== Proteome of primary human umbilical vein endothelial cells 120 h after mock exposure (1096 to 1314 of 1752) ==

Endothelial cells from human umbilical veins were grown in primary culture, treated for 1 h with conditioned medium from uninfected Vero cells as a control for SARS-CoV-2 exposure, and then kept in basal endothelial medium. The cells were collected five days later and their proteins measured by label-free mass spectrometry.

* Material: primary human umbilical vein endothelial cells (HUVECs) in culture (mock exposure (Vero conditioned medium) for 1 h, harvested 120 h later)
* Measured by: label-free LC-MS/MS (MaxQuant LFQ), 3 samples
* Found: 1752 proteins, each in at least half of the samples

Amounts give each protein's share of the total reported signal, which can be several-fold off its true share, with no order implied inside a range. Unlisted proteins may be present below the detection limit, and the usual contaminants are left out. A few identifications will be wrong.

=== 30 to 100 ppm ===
* ABLIM1 – Actin-binding LIM protein 1
* ACADVL – Very long-chain specific acyl-CoA dehydrogenase, mitochondrial
* ACE – Angiotensin-converting enzyme
* ACSL3 – Fatty acid CoA ligase Acsl3
* ACTG1 – Actin, cytoplasmic 2
* ACTL6A – Actin-like protein 6A
* ADA – Adenosine deaminase
* ADIRF – Adipogenesis regulatory factor
* ADPRS – ADP-ribosylhydrolase ARH3
* ALCAM – CD166 antigen
* AP1B1 – AP-1 complex subunit beta-1
* AP2M1 – AP-2 complex subunit mu
* AP3D1 – AP-3 complex subunit delta-1
* APPL1 – DCC-interacting protein 13-alpha
* ARF5 – ADP-ribosylation factor 5
* ARFGAP3 – ADP-ribosylation factor GTPase-activating protein 3
* ARHGAP18 – Rho GTPase-activating protein 18
* ARL8B – ADP-ribosylation factor-like protein 8B
* ARPC1A – Actin-related protein 2/3 complex subunit 1A
* ASMTL – Probable bifunctional dTTP/UTP pyrophosphatase/methyltransferase protein
* ATP5MG – ATP synthase F(0) complex subunit g, mitochondrial
* ATP5PO – ATP synthase peripheral stalk subunit OSCP, mitochondrial
* ATXN2L – Ataxin-2-like protein
* BCAP29 – B-cell receptor-associated protein 29
* BCAS2 – Pre-mRNA-splicing factor SPF27
* BLVRA – Biliverdin reductase A
* BMX – Cytoplasmic tyrosine-protein kinase BMX
* CAPRIN1 – Caprin-1
* CARS1 – Cysteine--tRNA ligase, cytoplasmic
* CBR1 – Carbonyl reductase [NADPH] 1
* CCAR2 – Cell cycle and apoptosis regulator protein 2
* CEP170 – Centrosomal protein of 170 kDa
* CFL2 – Cofilin-2
* CHCHD3 – MICOS complex subunit MIC19
* CHMP4A – Charged multivesicular body protein 4a
* CIRBP – Cold-inducible RNA-binding protein
* CLEC14A – C-type lectin domain family 14 member A
* CNP – 2',3'-cyclic-nucleotide 3'-phosphodiesterase
* COL4A1 – Collagen alpha-1(IV) chain
* COX4I1 – Cytochrome c oxidase subunit 4 isoform 1, mitochondrial
* CRELD2 – Protein disulfide isomerase CRELD2
* CTPS1 – CTP synthase 1
* DCAF8 – DDB1- and CUL4-associated factor 8
* DDX39A – ATP-dependent RNA helicase DDX39A
* DLAT – Dihydrolipoyllysine-residue acetyltransferase component of pyruvate dehydrogenase complex, mitochondrial
* DNAJA2 – DnaJ homolog subfamily A member 2
* DPP3 – Dipeptidyl peptidase 3
* DYNC1LI1 – Cytoplasmic dynein 1 light intermediate chain 1
* EBNA1BP2 – Probable rRNA-processing protein EBP2
* ECH1 – Delta(3,5)-Delta(2,4)-dienoyl-CoA isomerase, mitochondrial
* ECI2 – Enoyl-CoA delta isomerase 2
* EIF3E – Eukaryotic translation initiation factor 3 subunit E
* EIF3F – Eukaryotic translation initiation factor 3 subunit F
* EIF3M – Eukaryotic translation initiation factor 3 subunit M
* EIF5 – Eukaryotic translation initiation factor 5
* ESYT1 – Extended synaptotagmin-1
* ETHE1 – Persulfide dioxygenase ETHE1, mitochondrial
* F11R – Junctional adhesion molecule A
* FAM114A2 – Protein FAM114A2
* FBN1 – Fibrillin-1
* FKBP5 – Peptidyl-prolyl cis-trans isomerase FKBP5
* FLOT1 – Flotillin-1
* GALE – UDP-glucose 4-epimerase
* GAR1 – H/ACA ribonucleoprotein complex subunit 1
* GDF15 – Growth/differentiation factor 15
* GFPT1 – Glutamine--fructose-6-phosphate aminotransferase [isomerizing] 1
* GFUS – GDP-L-fucose synthase
* GLB1 – Beta-galactosidase
* GLRX5 – Glutaredoxin-related protein 5, mitochondrial
* GLS – Glutaminase kidney isoform, mitochondrial
* GMPPB – Mannose-1-phosphate guanylyltransferase catalytic subunit beta
* GNPNAT1 – Glucosamine 6-phosphate N-acetyltransferase
* GNS – N-acetylglucosamine-6-sulfatase
* GOLGA3 – Golgin subfamily A member 3
* GORASP2 – Golgi reassembly-stacking protein 2
* HIBADH – 3-hydroxyisobutyrate dehydrogenase, mitochondrial
* HIP1R – Huntingtin-interacting protein 1-related protein
* HSP90AA4P – Putative heat shock protein HSP 90-alpha A4
* HSPA2 – Heat shock-related 70 kDa protein 2
* ILK – Scaffold protein ILK
* IPO9 – Importin-9
* IST1 – IST1 homolog
* ITPR3 – Inositol 1,4,5-trisphosphate-gated calcium channel ITPR3
* KPNA2 – Importin subunit alpha-1
* KPNA3 – Importin subunit alpha-4
* KPNA4 – Importin subunit alpha-3
* LETM1 – Mitochondrial proton/calcium exchanger protein
* LPCAT2 – Lysophosphatidylcholine acyltransferase 2
* LRRFIP1 – Leucine-rich repeat flightless-interacting protein 1
* LSM5 – U6 snRNA-associated Sm-like protein LSm5
* MAGOH/MAGOHB – Protein mago nashi homolog
* MDK – Midkine
* MESD – LRP chaperone MESD
* MPI – Mannose-6-phosphate isomerase
* MT-CO2 – Cytochrome c oxidase subunit 2
* MYO5A – Unconventional myosin-Va
* MYO6 – Unconventional myosin-VI
* NAA15 – N-alpha-acetyltransferase 15, NatA auxiliary subunit
* NAGK – N-acetyl-D-glucosamine kinase
* NDRG1 – Protein NDRG1
* NDUFA12 – NADH dehydrogenase [ubiquinone] 1 alpha subcomplex subunit 12
* NDUFB10 – NADH dehydrogenase [ubiquinone] 1 beta subcomplex subunit 10
* NDUFS2 – NADH dehydrogenase [ubiquinone] iron-sulfur protein 2, mitochondrial
* NDUFV1 – NADH dehydrogenase [ubiquinone] flavoprotein 1, mitochondrial
* NDUFV2 – NADH dehydrogenase [ubiquinone] flavoprotein 2, mitochondrial
* NIPSNAP1 – Protein NipSnap homolog 1
* NOP2 – 28S rRNA (cytosine(4447)-C(5))-methyltransferase
* NOP56 – Nucleolar protein 56
* NTN4 – Netrin-4
* NUP43 – Nucleoporin Nup43
* NUP62 – Nuclear pore glycoprotein p62
* P4HA1 – Prolyl 4-hydroxylase subunit alpha-1
* PACSIN2 – Protein kinase C and casein kinase substrate in neurons protein 2
* PCDH1 – Protocadherin-1
* PDHA1 – Pyruvate dehydrogenase E1 component subunit alpha, somatic form, mitochondrial
* PFAS – Phosphoribosylformylglycinamidine synthase
* PFN2 – Profilin-2
* PHGDH – D-3-phosphoglycerate dehydrogenase
* PICALM – Phosphatidylinositol-binding clathrin assembly protein
* PIN1 – Peptidyl-prolyl cis-trans isomerase NIMA-interacting 1
* PLAA – Phospholipase A-2-activating protein
* PLCB3 – 1-phosphatidylinositol 4,5-bisphosphate phosphodiesterase beta-3
* PLPBP – Pyridoxal phosphate homeostasis protein
* PNN – Pinin
* PPIH – Peptidyl-prolyl cis-trans isomerase H
* PPIL1 – Peptidyl-prolyl cis-trans isomerase-like 1
* PPP1CC – Serine/threonine-protein phosphatase PP1-gamma catalytic subunit
* PPP1R7 – Protein phosphatase 1 regulatory subunit 7
* PPP5C – Serine/threonine-protein phosphatase 5
* PREP – Prolyl endopeptidase
* PRKACA – cAMP-dependent protein kinase catalytic subunit alpha
* PRMT5 – Protein arginine N-methyltransferase 5
* PSAT1 – Phosphoserine aminotransferase
* PSIP1 – PC4 and SFRS1-interacting protein
* PTRHD1 – Putative peptidyl-tRNA hydrolase PTRHD1
* PVR – Poliovirus receptor
* PXDN – Peroxidasin homolog
* Q6ZSR9 – Uncharacterized protein FLJ45252
* QKI – KH domain-containing RNA-binding protein QKI
* RAB13 – Ras-related protein Rab-13
* RAB6A/RAB6B – Ras-related protein Rab-6A
* RAB8A – Ras-related protein Rab-8A
* RAB8B – Ras-related protein Rab-8B
* RAI14 – Ankycorbin
* RALB – Ras-related protein Ral-B
* RANBP2 – E3 SUMO-protein ligase RanBP2
* RANBP3 – Ran-binding protein 3
* RAP1GDS1 – Rap1 GTPase-GDP dissociation stimulator 1
* RBBP7 – Histone-binding protein RBBP7
* RBM25 – RNA-binding protein 25
* RBM4 – RNA-binding protein 4
* RECQL – ATP-dependent DNA helicase Q1
* RO60 – RNA-binding protein RO60
* RPA3 – Replication protein A 14 kDa subunit
* RPRD1B – Regulation of nuclear pre-mRNA domain-containing protein 1B
* RPS23 – Small ribosomal subunit protein uS12
* RPS24 – Small ribosomal subunit protein eS24
* RPS4Y1 – Small ribosomal subunit protein eS4, Y isoform 1
* RSU1 – Ras suppressor protein 1
* SCARB2 – Lysosome membrane protein 2
* SCRN1 – Secernin-1
* SDCBP – Syntenin-1
* SDF2 – Stromal cell-derived factor 2
* SDF2L1 – Stromal cell-derived factor 2-like protein 1
* SDF4 – 45 kDa calcium-binding protein
* SDHB – Succinate dehydrogenase [ubiquinone] iron-sulfur subunit, mitochondrial
* SEPHS1 – Selenide, water dikinase 1
* SF3B5 – Splicing factor 3B subunit 5
* SGTA – Small glutamine-rich tetratricopeptide repeat-containing protein alpha
* SHC1 – SHC-transforming protein 1
* SKIC8 – Superkiller complex protein 8
* SLC25A11 – Mitochondrial 2-oxoglutarate/malate carrier protein
* SLC3A2 – Amino acid transporter heavy chain SLC3A2
* SMARCC2 – SWI/SNF complex subunit SMARCC2
* SMS – Spermine synthase
* SNRPC – U1 small nuclear ribonucleoprotein C
* SNRPF – Small nuclear ribonucleoprotein F
* SNX2 – Sorting nexin-2
* SNX9 – Sorting nexin-9
* SON – Protein SON
* SORD – Sorbitol dehydrogenase
* SPART – Spartin
* SPCS2 – Signal peptidase complex subunit 2
* SPTLC1 – Serine palmitoyltransferase 1
* SRRT – Serrate RNA effector molecule homolog
* SRSF11 – Serine/arginine-rich splicing factor 11
* SSR1 – Translocon-associated protein subunit alpha
* STAT3 – Signal transducer and activator of transcription 3
* STK24 – Serine/threonine-protein kinase 24
* TCEA1 – Transcription elongation factor A protein 1
* TCERG1 – Transcription elongation regulator 1
* TCOF1 – Treacle protein
* TFAM – Transcription factor A, mitochondrial
* TFPI2 – Tissue factor pathway inhibitor 2
* THOP1 – Thimet oligopeptidase
* THUMPD1 – THUMP domain-containing protein 1
* THYN1 – Thymocyte nuclear protein 1
* TIAL1 – Nucleolysin TIAR
* TIMM13 – Mitochondrial import inner membrane translocase subunit Tim13
* TIPRL – TIP41-like protein
* TMED2 – Transmembrane emp24 domain-containing protein 2
* TPP2 – Tripeptidyl-peptidase 2
* TRA2B – Transformer-2 protein homolog beta
* TRIP6 – Thyroid receptor-interacting protein 6
* TSG101 – Tumor susceptibility gene 101 protein
* TST – Thiosulfate sulfurtransferase
* TTLL12 – Tubulin--tyrosine ligase-like protein 12
* TUBA4A – Tubulin alpha-4A chain
* TWF1 – Twinfilin-1
* UAP1 – UDP-N-acetylhexosamine pyrophosphorylase
* UBE2M – NEDD8-conjugating enzyme Ubc12
* UFM1 – Ubiquitin-fold modifier 1
* UQCRFS1/UQCRFS1P1 – Cytochrome b-c1 complex subunit Rieske, mitochondrial
* UROD – Uroporphyrinogen decarboxylase
* VAMP5 – Vesicle-associated membrane protein 5
* VPS26A – Vacuolar protein sorting-associated protein 26A
* VPS29 – Vacuolar protein sorting-associated protein 29
* VTA1 – Vacuolar protein sorting-associated protein VTA1 homolog
* ZC3H15 – Zinc finger CCCH domain-containing protein 15